Title: rad23aa (UV excision repair protein RAD23), Danio rerio

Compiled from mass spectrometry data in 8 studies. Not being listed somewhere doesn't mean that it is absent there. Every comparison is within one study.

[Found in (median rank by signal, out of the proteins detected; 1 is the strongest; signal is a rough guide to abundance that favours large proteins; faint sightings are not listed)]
• atrium; #1400 of 5300 (1 study)
• endothelial cells; #860 of 2000 (1 study)
• ventricle; #1400 of 5000 (1 study)
• sperm; #1500 of 4700 (1 study)
• liver; #2100 of 5200 (1 study)
• eye; #1500 of 2700 (1 study)
• larva; #2600 of 6000 (1 study)
• larval trunk; #2700 of 5700 (1 study)
• PAC2 cells; #3400 of 6400 (1 study)